**GAT1 (Transcriptional regulatory protein GAT1), Saccharomyces cerevisiae [P43574]**

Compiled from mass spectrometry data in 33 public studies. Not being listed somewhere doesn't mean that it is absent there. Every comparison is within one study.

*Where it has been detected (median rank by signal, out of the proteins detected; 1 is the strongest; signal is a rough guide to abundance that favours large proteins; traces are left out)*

* cultured cells [rank 1900 of 3800 (24 studies, middle half 1600 to 2400)]

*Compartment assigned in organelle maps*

* nucleus [yeast cells]

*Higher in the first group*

* nitrogen limitation (C/N 30) vs carbon limitation, in Saccharomyces cerevisiae chemostat cultures at dilution rate 0.2 per hour: 1.6× (n=2)
* nitrogen limitation (C/N 50) vs carbon limitation, in Saccharomyces cerevisiae chemostat cultures at dilution rate 0.2 per hour: 1.6× (n=2)
* 42 °C for 30 min vs 25 °C, Hsf1-depleted Msn2/4-deleted cells, in Saccharomyces cerevisiae anchor-away strain cells: 5.7× (n=3)
* Hsf1 depletion with Msn2/Msn4 deletion vs control strain, at 42 °C for 30 min, in Saccharomyces cerevisiae anchor-away strain cells: 8× (n=3)

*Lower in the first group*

* Zeocin vs untreated, in wild-type cells, in chromatin fraction of alpha-factor G1-arrested Saccharomyces cerevisiae cells: 1.9× (n=3)
* 30 min recovery vs YPE growth, wild type, in Saccharomyces cerevisiae cells: 1.5× (n=3)
* 2 h recovery vs YPE growth, wild type, in Saccharomyces cerevisiae cells: 2.4× (n=3)
* 2 h glycerol at 37°C vs glucose, wild type, in Saccharomyces cerevisiae BY4741 cells: 1.6× (n=4)
* prior heat shock vs no heat shock, 20 h glucose starvation, in haploid Saccharomyces cerevisiae cells grown in SCD medium: 1.6× (n=4)

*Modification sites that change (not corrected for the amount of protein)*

* S262 phosphorylation (P43574): rapamycin for 1 h vs untreated, in npr1 deletion cells, in Saccharomyces cerevisiae cells grown in synthetic dextrose complete medium: 9.9× higher (n=3)
* S262 phosphorylation (P43574): 8 days of starvation vs exponential growth, both untreated, in Saccharomyces cerevisiae cells grown in SD medium: 2.5× higher (n=3)
* S262 phosphorylation (P43574): nitrogen starvation vs exponential growth, wild type, in Saccharomyces cerevisiae wild-type cells grown in synthetic dextrose complete medium: 6.6× higher (n=6)
* S262 phosphorylation (P43574): starvation vs exponential growth, in Saccharomyces cerevisiae BY4741 cells: 2.1× higher (n=2)
* S270 phosphorylation (P43574): 8 days of starvation vs exponential growth, both untreated, in Saccharomyces cerevisiae cells grown in SD medium: 1.7× lower (n=3)
* S270 phosphorylation (P43574): nitrogen starvation vs exponential growth, wild type, in Saccharomyces cerevisiae wild-type cells grown in synthetic dextrose complete medium: 1.6× lower (n=6)
* S288 phosphorylation (P43574): nitrogen starvation vs exponential growth, wild type, in Saccharomyces cerevisiae wild-type cells grown in synthetic dextrose complete medium: 4.1× lower (n=6)
* S288 phosphorylation (P43574): starvation vs exponential growth, in Saccharomyces cerevisiae BY4741 cells: 3.4× higher (n=2)
* S295 phosphorylation (P43574): nitrogen starvation vs exponential growth, wild type, in Saccharomyces cerevisiae wild-type cells grown in synthetic dextrose complete medium: 2.7× lower (n=6)
* S390 phosphorylation (P43574): rapamycin for 1 h vs untreated, in npr1 deletion cells, in Saccharomyces cerevisiae cells grown in synthetic dextrose complete medium: 1.8× higher (n=3)
* S399 phosphorylation (P43574): rim15 deletion vs wild type, both treated with rapamycin for 1 h, in Saccharomyces cerevisiae cells grown in synthetic dextrose complete medium: 3× lower (n=3)
* S418 phosphorylation (P43574): rapamycin for 1 h vs untreated, in npr1 deletion cells, in Saccharomyces cerevisiae cells grown in synthetic dextrose complete medium: 2.2× higher (n=3)
* S420 phosphorylation (P43574): rapamycin for 1 h vs untreated, in npr1 deletion cells, in Saccharomyces cerevisiae cells grown in synthetic dextrose complete medium: 5.4× lower (n=3)
* S420 phosphorylation (P43574): nitrogen starvation vs exponential growth, wild type, in Saccharomyces cerevisiae wild-type cells grown in synthetic dextrose complete medium: 5.1× lower (n=6)
* T297 phosphorylation (P43574): rapamycin for 1 h vs untreated, in npr1 deletion cells, in Saccharomyces cerevisiae cells grown in synthetic dextrose complete medium: 3.3× higher (n=3)
* T297 phosphorylation (P43574): nitrogen starvation vs exponential growth, wild type, in Saccharomyces cerevisiae wild-type cells grown in synthetic dextrose complete medium: 4.8× higher (n=6)
* T297 phosphorylation (P43574): starvation vs exponential growth, in Saccharomyces cerevisiae BY4741 cells: 6.9× higher (n=2)
* T369 phosphorylation (P43574): rapamycin for 1 h vs untreated, in npr1 deletion cells, in Saccharomyces cerevisiae cells grown in synthetic dextrose complete medium: 3.3× higher (n=3)
* T369 phosphorylation (P43574): PKA inhibitor vs untreated, in exponential growth, in Saccharomyces cerevisiae cells grown in SD medium: 2.5× higher (n=3)
* T369 phosphorylation (P43574): 8 days of starvation vs exponential growth, both untreated, in Saccharomyces cerevisiae cells grown in SD medium: 6.2× higher (n=3)
* T369 phosphorylation (P43574): heat shock vs exponential growth, both untreated, in Saccharomyces cerevisiae cells grown in SD medium: quantified only in exponential untreated (n=3)
* T369 phosphorylation (P43574): nitrogen starvation vs exponential growth, wild type, in Saccharomyces cerevisiae wild-type cells grown in synthetic dextrose complete medium: 2.2× higher (n=6)
* T369 phosphorylation (P43574): starvation vs exponential growth, in Saccharomyces cerevisiae BY4741 cells: 7.2× higher (n=2)